Larp1b La ribonucleoprotein 1B in Mus musculus

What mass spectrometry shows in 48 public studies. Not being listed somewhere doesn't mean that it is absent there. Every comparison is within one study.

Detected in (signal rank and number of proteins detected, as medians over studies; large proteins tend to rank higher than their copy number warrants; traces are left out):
  pancreas [#520 of 7900 (1 study)]
  cancer-associated fibroblasts [#1600 of 5500 (1 study)]
  small intestine [#1800 of 5200 (1 study)]
  hepatocytes [#2800 of 7100 (2 studies, 2300 to 3300)]
  MIN6 cells [#3100 of 8300 (1 study)]
  liver [#3000 of 6000 (23 studies, middle half 2200 to 3800)]
  kidney [#4000 of 8200 (2 studies, 2800 to 5300)]
  CD8+ T cells [#4200 of 7300 (2 studies, 3600 to 4800)]
  intestine [#4400 of 7800 (2 studies, 3600 to 5100)]
  gonadal adipose tissue [#4100 of 6400 (1 study)]
  ileum [#4200 of 6100 (1 study)]
  heart [#4400 of 6500 (3 studies, 2700 to 4700)]
  large intestine [#4600 of 7300 (1 study)]
  pancreatic islets [#4600 of 7200 (2 studies, 3300 to 5900)]
  cytotoxic T cells [#4500 of 6600 (1 study)]
  kidney tubules [#4500 of 6600 (1 study)]
  testis [#4700 of 7200 (1 study)]
  blood progenitor cells [#5100 of 8300 (1 study)]

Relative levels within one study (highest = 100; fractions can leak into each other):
  liver 100, kidney 74, brain 25
  liver 100, small intestine 81, kidney 51, heart 45, down to bone marrow 19

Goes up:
  activated vs naive [primary B cells from mouse lymph nodes]: quantified only in Activated control (n=3)
  LPS and IL-4 (24 h) vs naive [CD19+ B cells sorted from lymph nodes of adult C57BL/6 mice]: quantified only in LPS + IL-4 (n=3)
  anti-CD40 + IL-4 (40 h) vs naive [B cells purified from lymph nodes of adult C57BL/6 mice]: quantified only in CD40 + IL-4 (n=3)
  anti-IgM + anti-CD40 (40 h) vs naive [B cells purified from lymph nodes of adult C57BL/6 mice]: quantified only in IgM + CD40 (n=3)
  anti-IgM + anti-CD40 + IL-4 (40 h) vs naive [B cells purified from lymph nodes of adult C57BL/6 mice]: quantified only in IgM + CD40 + IL-4 (n=3)
  anti-IgM + IL-4 (40 h) vs naive [B cells purified from lymph nodes of adult C57BL/6 mice]: quantified only in IgM + IL-4 (n=3)
  FOXK1 overexpression vs empty vector, both activated with CD3/CD28 for 24 h [primary CD4+ T cells from mice transduced with a Foxk1 vector vs primary CD4+ T cells from mice transduced with an empty vector]: 1.5-fold (n=4)
  CD3/CD28 activation for 24 h vs non-stimulated, empty vector [primary CD4+ T cells from mice transduced with an empty vector]: 1.5-fold (n=4)
  CD3/CD28 activation for 48 h vs non-stimulated, empty vector [primary CD4+ T cells from mice transduced with an empty vector]: 1.6-fold (n=4)
  CD3/CD28 stimulation for 48 h vs not stimulated, Foxk1 knockout [CD8+ T cells from wild-type mice]: 2.3-fold (n=4)
  wild-type Citrobacter rodentium infection vs uninfected [intestinal epithelial cells isolated from the colon of mice]: 1.5-fold (n=2)
  4 weeks vs 1 week of age [kidney of C57BL/6J mice]: 1.9-fold (n=10)
  low arginine vs normal arginine medium, both with GCN2iB [mouse MBEC4 brain microvascular endothelial cells]: 1.5-fold (n=3)

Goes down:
  rapamycin vs no rapamycin, both with anti-IgM + anti-CD40 + IL-4 [primary B cells from mouse lymph nodes, activated in culture]: 3.9-fold (n=3)
  NMDA-induced chemical LTD vs untreated [primary cortical neurons cultured from E16.5 C57BL/6 mouse embryos]: 1.8-fold (n=4)
  CYLD-deficient vs wild-type, day 3 of reprogramming [mouse embryonic fibroblasts and early iPSC colonies during reprogramming with Yamanaka factors]: 2.8-fold (n=3)
  50 nM rapamycin (40 h) vs DMSO in Elp3 knockout cells [mouse EPP2 pancreatic cancer cells with doxycycline-induced Cas9]: 1.7-fold (n=5)
  cerulein-induced acute pancreatitis vs sham [pancreas of mice]: 1.6-fold (n=6)
  beta-cell Vps41 knockout vs floxed control [pancreatic islets of female mice]: 2.5-fold (n=3)
  high-fat diet, L-NAME and chronic hypoxia vs standard chow diet [right ventricle of adult mice]: 3.6-fold (n=4)

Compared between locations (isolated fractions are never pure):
  kidney vs brain [Mus musculus]: 2.9-fold higher (n=2)
  kidney vs liver, ZT4 [Mus musculus nuclear extract]: 2.1-fold lower (n=3)
  kidney vs liver, ZT7 [Mus musculus nuclear extract]: 2.3-fold lower (n=3)
  kidney vs liver, ZT10 [Mus musculus nuclear extract]: 5-fold lower (n=3)
  liver vs brain [Mus musculus]: 4-fold higher (n=2)
  lung vs liver, ZT7 [Mus musculus nuclear extract]: 11-fold lower (n=3)
  lung vs liver, ZT10 [Mus musculus nuclear extract]: 5.1-fold lower (n=3)

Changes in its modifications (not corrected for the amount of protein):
  S118 phosphorylation (A0A0A6YXJ7): HBSS starvation (1 h) vs fed DMEM, in ULK1-re-expressing cells [ULK1/ULK2 double knockout mouse embryonic fibroblasts]: 1.5-fold lower (n=5)
  S121 phosphorylation (A0A0A6YXJ7): HBSS starvation (1 h) vs fed DMEM, in ULK1-re-expressing cells [ULK1/ULK2 double knockout mouse embryonic fibroblasts]: 1.6-fold lower (n=5)
  S164 phosphorylation (F6U5V1): insulin (100 nM, 10 min) vs no insulin, in control cells [mouse 3T3-L1 adipocytes differentiated in culture]: 3.1-fold higher (n=6)
  S164 phosphorylation (F6U5V1): insulin (100 nM, 10 min) vs no insulin, in TNF-treated cells [mouse 3T3-L1 adipocytes differentiated in culture]: 2.7-fold higher (n=4)
  S184 phosphorylation (F6U5V1): insulin (100 nM, 10 min) vs no insulin, in control cells [mouse 3T3-L1 adipocytes differentiated in culture]: 9.8-fold higher (n=6)
  S184 phosphorylation (F6U5V1): insulin (100 nM, 10 min) vs no insulin, in dexamethasone-treated cells [mouse 3T3-L1 adipocytes differentiated in culture]: 11-fold higher (n=4)
  S184 phosphorylation (F6U5V1): insulin (100 nM, 10 min) vs no insulin, in TNF-treated cells [mouse 3T3-L1 adipocytes differentiated in culture]: 5.2-fold higher (n=4)
  S184 phosphorylation (F6U5V1): insulin (100 nM, 10 min) vs no insulin, in MPQ-treated cells [mouse 3T3-L1 adipocytes differentiated in culture]: 9.4-fold higher (n=4); this study has 4 more such comparisons
  S42 phosphorylation (Q3TQS1): high KCl (56 mM, 5 min) vs low KCl (5.6 mM, 5 min) [cultured hippocampal neurons from mouse embryos (DIV21)]: 1.3-fold higher (n=4)
  S78 phosphorylation (A0A0A6YXJ7): HBSS starvation (1 h) vs fed DMEM, in ULK1-re-expressing cells [ULK1/ULK2 double knockout mouse embryonic fibroblasts]: 2.1-fold lower (n=5)